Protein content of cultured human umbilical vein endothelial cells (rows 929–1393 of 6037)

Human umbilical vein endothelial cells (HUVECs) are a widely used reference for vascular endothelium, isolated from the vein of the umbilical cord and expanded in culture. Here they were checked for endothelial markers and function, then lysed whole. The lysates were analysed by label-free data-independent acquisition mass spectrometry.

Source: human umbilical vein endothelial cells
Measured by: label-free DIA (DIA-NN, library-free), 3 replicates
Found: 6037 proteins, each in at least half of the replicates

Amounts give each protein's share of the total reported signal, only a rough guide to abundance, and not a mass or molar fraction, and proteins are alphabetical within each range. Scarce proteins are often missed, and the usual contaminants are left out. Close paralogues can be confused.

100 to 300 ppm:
ABCD3
ABLIM1
ACADVL
ACOT13
ACSL3
ACSL4
ADH5
ADISSP
AIFM1
AKR7A2
ALCAM
ALDH16A1
ALDH7A1
ALDH9A1
ALMS1
ANO10
ANO6
ANXA11
AP3B1
AP3D1
AP3M1
API5
APP
ARF5
ARF6
ARHGAP1
ARHGAP18
ARL1
ARMCX3
ARPC5
ASPH
ATIC
ATP5MK
BAG2
BAG3
BAX
BCAT2
BLVRA
BUD31
C11orf54
CAB39
CACYBP
CAPRIN1
CARM1
CARS1
CASP3
CAST
CAT
CAV2
CBX1
CBX5
CCDC47
CDV3
CEPT1
CFL2
CHCHD2
CHD3/CHD4
CKAP5
CNN3
CNP
CNTNAP1
COPS2
COPS3
CPNE1
CPNE3
CPOX
CPPED1
CRIP2
CRK
CRKL
CRTAP
CSDE1
CSK
CSNK1A1
CSNK2A1
CSTF2/CSTF2T
CSTF3
CTNNBL1
CTSC
CUL2
CUL4B
DAB2
DBNL
DDX46
DEK
DERL1
DHCR7
DKC1
DNAJA2
DNAJB4
DNAJC10
DNM2
DOCK4
DTX3L
DUT
DYNC1I2
ECPAS
EEA1
EEF1B2
EFEMP1
EIF1
EIF2A
EIF2S3
EIF3H
EIF3I
EMG1
ENDOD1
ESYT2
EXOG
FAM210B
FAM98A
FARSA
FARSB
FBLIM1
FDXR
FHL1
FKBP4
FKBP5
FKBP8
FKBP9
FSTL1
FXR1
G3BP2
GALE
GALK1
GART
GBF1
GCN1
GDI1
GFM1
GFUS
GIT1
GLO1
GLOD4
GMPS
GNA13
GNAI3
GNB1
GNPDA1
GORASP2
GPS1
GRWD1
GSPT2
GYG1
GYS1
HARS1
HCFC1
HCLS1
HEBP1
HEXA
HIBADH
HLA-C
HMGCL
HMOX1
HPCAL1
HPRT1
HSDL2
HUWE1
HYAL2
IDE
IFI35
IFITM3
IMP3
INF2
ISYNA1
ITGB5
ITPR3
JUP
KGD4
KIF5B
KPNA5/KPNA6/KPNA1
LAMA4
LAMC1
LAP3
LDHAL6B
LIMS1
LMAN2
LMNB1
LMNB2
LPP
LRRFIP1
LSM2
LSM4
LYPLA1
MACF1
MAGED2
MAN2B1
MAP4K4
MAPK1
MAPK3
MAVS
MCM5
ME2
MFSD10
MINPP1
MLEC
MMP1
MMRN2
MRPL11
MRPL22
MRPL23
MRPL37
MRPL38
MRPL39
MRPL4
MRPL40
MRPL41
MRPS11
MRPS17
MRPS22
MRPS25
MRPS5
MRTO4
MT-ND1
MT-ND2
MTA2
MTHFD1L
MYBBP1A
MYH10
MYO1D
MYO1E
NAP1L4
NAT10
NCLN
NDUFA12
NDUFA2
NDUFA8
NDUFAF2
NDUFB4
NDUFB5
NDUFS4
NDUFS8
NDUFV1
NHERF2
NIFK
NIPSNAP1
NLRP1
NMT1
NNMT
NOLC1
NOP2
NOP58
NOS3
NOSIP
NOVA1/NOVA2
NPC1
NPC2
NPLOC4
NPM3
NSFL1C
NUDC
NUP93
NXN
OAS2
OAS3
OCIAD1
OSBPL8
OSTC
OXCT1
P3H4
PAFAH1B1
PAK2
PALLD
PARP1
PCMT1
PCNA
PDIA5
PDP1
PDXK
PFAS
PFKL
PGLS
PGM2L1
PGM3
PIN1
PLAA
PLCG1
PMM2
POGLUT3
POLDIP2
PPA2
PPIH
PPP1CB
PPP1R18
PPP2R2A
PPP2R5D
PPP5C
PREP
PRKACA/PRKACB
PRKAR2A
PRKAR2B
PRKCG/PRKCA
PRMT5
PRSS23
PSMA1
PSMA3
PSMB5
PSMB6
PSMD14
PSMD5
PSMD8
PSMD9
PSPC1
PTPA
PTRH2
PWP1
PXDN
PXN
PYCR2
RAB13
RAB18
RAB32
RAB5A
RAB8B
RAD23B
RANBP1
RANBP2
RANBP6
RAP2B
RCN1
RDX
RER1
RETREG3
RIGI
RPA1
RPF1
RPF2
RPIA
RPL22L1
RPS15
RPS21
RPS4Y1/RPS4X
RRAS
RTCB
S100A10
SAMM50
SAP18
SAR1A
SCFD1
SCP2
SCRN1
SEC11A
SEC23IP
SEC63
SEPHS1
SEPTIN9
SF3A1
SF3A3
SF3B4
SF3B6
SLC1A5
SLC25A1
SLC25A13
SLC25A24
SLC29A1
SLK
SMAD3/SMAD2
SMPD1
SNAP23
SNRNP200
SNRNP40
SNRPA
SNRPC
SNRPD1
SNX3
SNX6
SNX9
SOD2
SRP68
SRP9
SRPRB
SRRM2
SRRT
SRSF11
SSRP1
STIM1
STK25/STK26/STK24
STOML2
STRAP
STT3B
STUB1
STX7
SUCLG1
SUGT1
SVIL
SYNE3
SYPL1
TAP1
TAX1BP3
TBL2
TCEA1
TFG
THOC3
TIGAR
TIMM44
TIMM50
TINAGL1
TM9SF2
TM9SF3
TMED5
TMEM14C
TMEM165
TMEM167A
TMEM214
TMX1
TNKS1BP1
TNPO1
TOLLIP
TOMM70
TOP2B
TOR1A
TPM3
TPM4
TPR
TRAM1
TRIM22
TSG101
TWF2
UAP1
UBA2
UBA3
UBE2E1
UBE2M
UBE2V1/UBE2V2
UBXN4
UFL1
UGDH
UGP2
UMPS
UQCRB
UQCRC1
USO1
USP7
VAMP3
VAPA
VBP1
VPS26C
VPS29
WASHC5
WDR11
WDR36
WDR82
XRN2
YARS1
YBX3
YIF1A
YIF1B
YKT6
YWHAB
YWHAG
ZW10

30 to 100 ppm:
ABLIM3
ARHGAP17
ARL8A/ARL8B
CCN2
CPSF4
CSNK1D/CSNK1E
DPM1
EPHA2
GNAQ
JPT1
MRPL1
NIT2
STAU1
VPS4A